# Fucose-1-phosphate guanylyltransferase (FPGT), Homo sapiens

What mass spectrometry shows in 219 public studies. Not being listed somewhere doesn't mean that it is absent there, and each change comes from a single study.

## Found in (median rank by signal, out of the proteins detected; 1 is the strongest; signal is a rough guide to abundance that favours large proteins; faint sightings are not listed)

- A549-ACE2 cells (Homo sapiens with Severe acute respiratory syndrome coronavirus 2) — rank 580 of 6300 (1 study)
- A549-ACE2 cells — rank 630 of 6300 (1 study)
- low-density neutrophils — rank 1000 of 3100 (1 study)
- giant cell tumor of bone cells — rank 1900 of 7000 (1 study)
- osteosarcoma cells — rank 2000 of 7100 (1 study)
- sputum — rank 1300 of 2600 (1 study)
- patient-derived tumoroids — rank 2300 of 6600 (1 study)
- sperm — rank 2400 of 6800 (2 studies)
- platelets — rank 1900 of 3800 (2 studies, 1200 to 2500)
- cultured breast cell line — rank 2600 of 6900 (1 study)
- SaOS-2 cells — rank 2400 of 5400 (2 studies, 1300 to 3500)
- mesangial cells — rank 2700 of 6800 (1 study)
- NCI-H929 cells — rank 3000 of 8500 (1 study)
- blood platelets — rank 2100 of 4100 (1 study)
- NCI-H1568 cells — rank 2800 of 7200 (1 study)
- intestinal epithelial cell monolayers — rank 2500 of 5500 (1 study)
- Calu-3 cells (Homo sapiens with Severe acute respiratory syndrome coronavirus 2) — rank 2500 of 5700 (2 studies, 2000 to 3100)
- BT-549 cells — rank 2900 of 7500 (1 study)
- NCI-H660 cells — rank 3300 of 9500 (1 study)
- osteoblasts — rank 2900 of 7100 (1 study)
- bone marrow mesenchymal stem cells — rank 2900 of 7100 (1 study)
- colorectal tumor — rank 3500 of 10000 (1 study)
- neutrophils — rank 2300 of 4000 (2 studies, 1800 to 2800)
- lentoid bodies — rank 3400 of 8700 (1 study)
- SK-BR-3 cells — rank 2700 of 5600 (1 study)
- kidney — rank 2400 of 4500 (1 study)
- THP-1 macrophages — rank 2600 of 5100 (2 studies, 1900 to 3400)
- GP2d cells — rank 3000 of 6200 (1 study)
- choroid plexus organoids — rank 3000 of 6300 (1 study)
- A549 cells — rank 3300 of 7700 (8 studies, middle half 2500 to 4900)
- blood neutrophils — rank 2500 of 4200 (6 studies, 1600 to 2700)
- pancreas — rank 2800 of 5400 (2 studies, 2000 to 3600)
- organotypic epidermis — rank 3300 of 6700 (1 study)
- CD34+ hematopoietic stem/progenitor cells — rank 3300 of 7000 (1 study)
- cardiac endothelial cells — rank 3800 of 8400 (1 study)
- THP-1 macrophages (Homo sapiens with Vaccinia virus) — rank 3500 of 7200 (1 study)
- pleura — rank 3100 of 5500 (1 study)
- iPSC-derived macrophages — rank 3500 of 7200 (2 studies, 3300 to 3800)
- HUVEC — rank 3800 of 8500 (1 study)
- Ishikawa cells — rank 3400 of 6800 (1 study)
- urothelial cells — rank 3600 of 7500 (1 study)
- synovial membrane — rank 3500 of 7000 (1 study)
- urothelial cells (Homo sapiens with BK polyomavirus) — rank 3700 of 7500 (1 study)
- LS180 cells — rank 4500 of 11000 (1 study)
- aortic endothelial cells — rank 4000 of 8600 (1 study)
- monocyte-derived macrophages — rank 3300 of 5700 (1 study)
- skin organoid epidermis — rank 3700 of 7100 (1 study)
- HEK293T cells — rank 3800 of 7700 (12 studies, middle half 2900 to 4700)
- substantia nigra — rank 3200 of 5200 (1 study)
- MV4-11 cells — rank 4100 of 8400 (2 studies, 3000 to 5200)
- AML cells — rank 3600 of 6600 (1 study)
- SUM159PT cells — rank 3600 of 6400 (3 studies, 3000 to 5000)
- cervical squamous cell carcinoma cells — rank 3600 of 6300 (1 study)
- PANC-1 cells — rank 4200 of 8600 (1 study)
- SNU-C5 cells (Homo sapiens with Escherichia coli) — rank 4400 of 9100 (1 study)
- PSN1 cells — rank 4300 of 8900 (1 study)
- lung endothelial cells — rank 4200 of 8500 (1 study)
- mammary xenograft tumor (Homo sapiens with Mus musculus) — rank 4100 of 8100 (1 study)
- BT-474 cells — rank 3600 of 6100 (3 studies, 3200 to 4800)
- fibroblasts (Homo sapiens with human cytomegalovirus) — rank 3700 of 6600 (1 study)
- brain endothelial cells — rank 4200 of 8500 (1 study)
- dermal fibroblasts — rank 3900 of 7100 (2 studies)
- SNU-C5 cells — rank 4100 of 8000 (1 study)
- blood outgrowth endothelial cells — rank 4300 of 8300 (1 study)
- placenta barrier model — rank 3900 of 7000 (1 study)
- HT-29 cells — rank 4600 of 9400 (2 studies, 3000 to 6200)
- JJN-3 cells — rank 4300 of 8400 (1 study)
- mesenchymal stem cells — rank 4100 of 7500 (1 study)
- iPSC-derived microglia — rank 3800 of 6500 (1 study)
- transplanted colon organoids — rank 3900 of 6700 (1 study)
- HEK293 cells — rank 4200 of 7700 (12 studies, middle half 3500 to 5700)
- HEK293T cells (Homo sapiens with Severe acute respiratory syndrome coronavirus 2) — rank 3500 of 5200 (1 study)
- glioma stem cells — rank 4400 of 8500 (2 studies, 4300 to 4500)
- breast tumor — rank 3600 of 5700 (2 studies, 3100 to 4100)
- MCF-7 cells — rank 4200 of 7700 (2 studies, 4000 to 4400)
- heart left ventricle — rank 3500 of 5500 (1 study)
- renal proximal tubular epithelial cells — rank 4200 of 7500 (1 study)
- prostate cancer organoids — rank 4100 of 7100 (1 study)
- DLD-1 cells — rank 4600 of 8900 (3 studies, 4500 to 4700)
- renal proximal tubular epithelial cells (Homo sapiens with BK polyomavirus) — rank 4200 of 7500 (1 study)
- MDA-MB-231-LM2 cells — rank 3600 of 5600 (1 study)
- Merkel cell carcinoma xenograft tumor (Homo sapiens with Mus musculus) — rank 5000 of 11000 (1 study)
- iPSC-derived dopaminergic neurons — rank 4600 of 8800 (1 study)
- liver endothelial cells — rank 4500 of 8400 (1 study)
- cerebral organoids — rank 4300 of 7800 (1 study)
- A549-hACE2 cells — rank 4000 of 6700 (1 study)
- Flp-In 293 cells — rank 4300 of 7700 (1 study)
- Ramos cells — rank 4100 of 6800 (1 study)
- K562 cells — rank 4300 of 7500 (8 studies, middle half 4200 to 4600)
- A549-hACE2 cells (Homo sapiens with Severe acute respiratory syndrome coronavirus 2) — rank 4100 of 6700 (1 study)
- colon goblet cells — rank 4200 of 6800 (1 study)
- LNCaP cells — rank 4200 of 6700 (3 studies, 2900 to 4700)
- intestinal organoid monolayers (Homo sapiens with microbial community) — rank 4100 of 6300 (1 study)
- OPM-2 cells — rank 4600 of 8100 (1 study)
- induced neurons — rank 4600 of 8000 (2 studies, 3200 to 6000)
- kidney endothelial cells — rank 4700 of 8500 (1 study)
- SH-SY5Y cells — rank 5000 of 9400 (4 studies, 2200 to 6400)
- T47D cells — rank 4000 of 5900 (3 studies, 2600 to 4700)
- HAP1 cells — rank 4600 of 8100 (4 studies, 3000 to 5500)
- LS174T cells — rank 4000 of 6000 (1 study)
- colon organoids — rank 4500 of 7500 (1 study)
- H441 cells — rank 4600 of 7700 (2 studies, 4300 to 4800)
- dermal microvascular endothelial cells — rank 4200 of 6500 (1 study)
- melanoma cells — rank 4500 of 7400 (1 study)
- MFM223 and MDA-MB-231 cells — rank 4400 of 6900 (1 study)
- articular chondrocytes — rank 4500 of 7200 (1 study)
- SW1463 cells — rank 4900 of 8600 (1 study)
- ovarian tumor — rank 4600 of 7700 (2 studies, 4300 to 4900)
- 2-cell embryo — rank 4100 of 6100 (1 study)
- LS1034 cells — rank 4700 of 7900 (1 study)
- LM2 cells — rank 4600 of 7400 (1 study)
- white matter — rank 4400 of 6900 (1 study)
- K029A cells — rank 4200 of 6300 (1 study)
- myocardium — rank 4100 of 6000 (1 study)
- umbilical vein endothelial cells — rank 4300 of 6500 (1 study)
- MD55A3 cells — rank 4700 of 7700 (1 study)
- retinal pigment epithelium — rank 4600 of 7100 (1 study)
- MDA-MB-468 cells — rank 4400 of 6700 (3 studies, 2900 to 4900)
- COR-L24 cells — rank 5000 of 8500 (1 study)
- MM.1S cells — rank 4900 of 8300 (1 study)
- PC-3 cells — rank 5200 of 9000 (1 study)
- GAMG cells — rank 4500 of 6600 (1 study)
- MIA PaCa-2 cells — rank 4900 of 7800 (2 studies, 3800 to 5900)
- SK-MEL-28 cells — rank 5700 of 11000 (1 study)
- peripheral blood mononuclear cells — rank 4400 of 6500 (2 studies, 4200 to 4600)
- A375 cells — rank 4900 of 8000 (4 studies, 3400 to 5900)
- IMR-90 cells — rank 5000 of 8100 (1 study)
- A2780 cells — rank 4700 of 7300 (1 study)
- MDA-MB-231 cells — rank 5200 of 8500 (6 studies, 2900 to 6000)
- thoracic aorta — rank 4600 of 6800 (1 study)
- HepG2 cells — rank 4800 of 7300 (1 study)
- Huh7 cells — rank 5800 of 10000 (2 studies, 5600 to 6000)
- OV81.2 cells — rank 4800 of 7200 (1 study)
- iPSC-derived retinal pigment epithelium — rank 5000 of 7600 (1 study)
- A549 cells (Homo sapiens with Influenza A virus) — rank 5300 of 8600 (1 study)
- iPSC-derived astrocytes (Homo sapiens with JC polyomavirus) — rank 5000 of 7600 (1 study)
- prefrontal cortex — rank 5300 of 8500 (1 study)
- pancreatic neuroendocrine neoplasm — rank 4800 of 7000 (1 study)
- Jurkat cells — rank 5100 of 7700 (3 studies, 4200 to 5900)
- SK-N-BE(2) cells — rank 5100 of 7600 (1 study)
- HMy2.C1R cells — rank 5100 of 7700 (1 study)
- lymphoma cell lines — rank 5600 of 9100 (1 study)
- OCI-Ly1 cells — rank 5200 of 7900 (1 study)
- MCF10A cells — rank 5000 of 7400 (3 studies, 2900 to 5400)
- leukemic stem/progenitor cells — rank 5200 of 7800 (1 study)
- mobilized peripheral blood CD34+ cells — rank 5400 of 8300 (1 study)
- iPSC-derived neuronal cells — rank 5200 of 7600 (1 study)
- prostate cancer cells — rank 5900 of 9600 (1 study)
- HCT116 cells — rank 5400 of 8300 (6 studies, 4100 to 6400)
- iPSC-derived neurons — rank 5400 of 8200 (2 studies, 5000 to 5800)
- endothelial colony forming cells — rank 5500 of 8300 (1 study)
- ARPE-19 cells — rank 5500 of 8300 (1 study)
- lung — rank 6000 of 9800 (2 studies, 6000 to 6100)
- kidney tubular epithelial cells — rank 5900 of 9200 (1 study)
- Mast97 cells — rank 5700 of 8700 (1 study)
- NALM-6 cells — rank 5600 of 8100 (1 study)
- induced pluripotent stem cells — rank 6200 of 9600 (2 studies, 6000 to 6400)
- foreskin fibroblasts — rank 6000 of 8800 (1 study)
- U2OS cells — rank 6300 of 9300 (2 studies, 6000 to 6500)
- HT-1080 cells — rank 6100 of 8900 (1 study)
- 1321N1 cells — rank 6800 of 11000 (1 study)
- embryoid bodies — rank 6500 of 9500 (1 study)
- iPSC-derived cardiomyocytes — rank 7500 of 11000 (1 study)

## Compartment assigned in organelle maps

- cytosol — NCI-H1975 cells, HEK293 cells

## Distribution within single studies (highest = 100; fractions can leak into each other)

- pleura cancer cell lines 100, large intestine cancer cell lines 25, kidney cancer cell lines 21, skin cancer cell lines 20, down to soft tissue cancer cell lines 11
- SK-BR-3 cells 100, HCC70 cells 94, HCC1187 cells 58, BT-549 cells 57, down to HCC1569 cells 44
- TALL-104 cells 100, CCRF-SB cells 70, ALL-PO cells 66, BE-13 cells 65, down to RPMI-8402 cells 19
- HEK293T cells 100, HCT116 cells 59, RPE1 cells 38, U2OS cells 34

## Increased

- brain tissue from human donors; c9+FTLD-TDP vs healthy control: 1.8× (n=10)
- human Calu-3 cells; SARS-CoV-2 infection (24 h) vs mock: 1.5× (n=3)
- 10-week cortical organoids differentiated from human induced pluripotent stem cells vs human induced pluripotent stem cells (UCLiOO017-A-1 line); cortical organoids (IDMA medium) vs undifferentiated iPSCs: quantified only in IDMA organoid (n=3)
- 10-week cortical organoids differentiated from human induced pluripotent stem cells vs human induced pluripotent stem cells (UCLiOO017-A-1 line); cortical organoids (BrainPhys medium) vs undifferentiated iPSCs: quantified only in BrainPhys organoid (n=3)
- cultured human cells; FBL knockdown vs scrambled control, 96 h: 1.4× (n=3)
- human neocortex-derived neuroepithelial stem cell cultures; 30 days of differentiation vs undifferentiated stem cells: 2.2× (n=3)
- human neocortex-derived neuroepithelial stem cell cultures; 90 days of differentiation vs undifferentiated stem cells: 2.6× (n=3)
- human neocortex-derived neuroepithelial stem cell cultures; 120 days of differentiation vs undifferentiated stem cells: 2.4× (n=2)
- embryoid bodies differentiated from human H9 embryonic stem cells vs human H9 embryonic stem cells; embryoid body differentiation vs undifferentiated stem cells: 1.4× (n=3)
- embryoid bodies differentiated from human HS980 embryonic stem cells vs human HS980 embryonic stem cells; embryoid body differentiation vs undifferentiated stem cells: 2.1× (n=3)
- patient-derived GNS166 glioma stem cells cultured as adherent neural stem cell cultures; 5 µM FRB44 vs untreated: 2.1× (n=4)
- patient-derived GNS166 glioma stem cells cultured as adherent neural stem cell cultures; 5 µM FRB56 vs untreated: 1.9× (n=4)
- human HepG2 hepatoma cells; diclofenac plus interleukin-6 vs interleukin-6 alone: 1.5× (n=3)
- H9 human embryonic stem cells differentiating into induced neurons by NGN2 induction; day 1 vs day 0 of neuronal differentiation: 1.8× (n=2)
- H9 human embryonic stem cells differentiating into induced neurons by NGN2 induction; day 2 vs day 0 of neuronal differentiation: 2.7× (n=2)
- H9 human embryonic stem cells differentiating into induced neurons by NGN2 induction; day 4 vs day 0 of neuronal differentiation: 3.2× (n=2)
- H9 human embryonic stem cells differentiating into induced neurons by NGN2 induction; day 6 vs day 0 of neuronal differentiation: 2.7× (n=2); this study has 3 more such comparisons
- human iPSC-derived cells carrying doxycycline-inducible NGN2, cultured feeder-free; day 7 of neuronal induction vs undifferentiated iPSCs: 4.4× (n=3)
- human iPSC-derived cells carrying doxycycline-inducible NGN2, cultured feeder-free; day 14 of neuronal induction vs undifferentiated iPSCs: 4.4× (n=3)
- human iPSC-derived cardiomyocytes; day 60 vs day 5 of maturation, cTnC D65A mutant: 6.9× (n=3)
- human KOLF2.1J iPSCs differentiated into neurons in culture; day 3 of neuronal differentiation vs undifferentiated iPSCs: 2.6× (n=5)
- human KOLF2.1J iPSCs differentiated into neurons in culture; day 7 of neuronal differentiation vs undifferentiated iPSCs: 1.7× (n=5)
- human KOLF2.1J iPSCs differentiated into neurons in culture; day 10 of neuronal differentiation vs undifferentiated iPSCs: 1.8× (n=5)
- human KOLF2.1J iPSCs differentiated into neurons in culture; day 28 of neuronal differentiation vs undifferentiated iPSCs: 1.7× (n=5)
- human MCF7 breast cancer cells; long-term estrogen-deprived (LTED) cells in their own estrogen-free medium vs parental cells in normal medium: 1.5× (n=3)
- human ReNcell neural stem cells differentiated into neurons; day 8 vs day 0 of neuronal induction, 2D culture: 1.6× (n=2)
- human ReNcell neural stem cells differentiated into neurons; day 18 vs day 0 of neuronal induction, 2D culture: 1.6× (n=2)
- human ReNcell neural stem cells differentiated into neurons; day 3 vs day 0 of neuronal induction, 3D culture: 1.4× (n=2)
- human ReNcell neural stem cells differentiated into neurons; day 8 vs day 0 of neuronal induction, 3D culture: 1.5× (n=2)
- human ReNcell neural stem cells differentiated into neurons; day 18 vs day 0 of neuronal induction, 3D culture: 1.7× (n=2)
- human naive pluripotent stem cells differentiated in 2D culture toward trophectoderm; 2% DMSO vs N2B27 medium without DMSO: 2×

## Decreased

- human 22Rv1 prostate cancer cells vs human RWPE-1 benign prostate epithelial cells; 22Rv1 prostate cancer cells vs benign RWPE-1 cells, both in MEM: 1.6× (n=3)
- primary B cells isolated from human peripheral blood and cultured; EBV infection (2 days) vs uninfected: 1.7× (n=3)
- primary B cells isolated from human peripheral blood and cultured; EBV infection (4 days) vs uninfected: 2.7× (n=3)
- primary B cells isolated from human peripheral blood and cultured; EBV infection (7 days) vs uninfected: 3.3× (n=3)
- primary B cells isolated from human peripheral blood and cultured; EBV infection (14 days) vs uninfected: 2.2× (n=3)
- human HEK293T cells; cPDS vs untreated: 1.6× (n=5)
- proliferative early-passage human IMR90 lung fibroblasts; DMAG-17 (3 days) vs untreated: 1.6× (n=3)
- human induced pluripotent stem cells 201B7 vs human dermal fibroblasts HDF1388 in culture; iPSC 201B7 vs parental dermal fibroblasts: 2.3× (n=3)
- human JMSU1 bladder cancer cells; erdafitinib-resistant vs parental: 1.5× (n=3)
- human K029A melanoma cells; chronic BRAF-inhibitor resistant vs parental, both DMSO-treated: 1.3× (n=3)
- human MCF7 breast cancer cells; long-term estrogen-deprived (LTED) vs parental, both serum-starved and unstimulated: 1.7× (n=3)
- human U251 glioblastoma cells under continuous temozolomide treatment; temozolomide for 6 days vs untreated: 2.2× (n=5)
- human U251 glioblastoma cells under continuous temozolomide treatment; temozolomide for 10 days vs untreated: 1.5× (n=5)

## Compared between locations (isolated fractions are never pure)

- Homo sapiens CD4+ T cells; nucleus vs cytosol, resting cells: 2.8× lower (n=3)
- Homo sapiens CD4+ T cells; membrane/organelle fraction vs cytosol, resting cells: 2.5× lower (n=3)
- Homo sapiens; hiPS cells vs HEK293 cells, both carrying inducible KRAB-dCas9: 22× lower (n=3)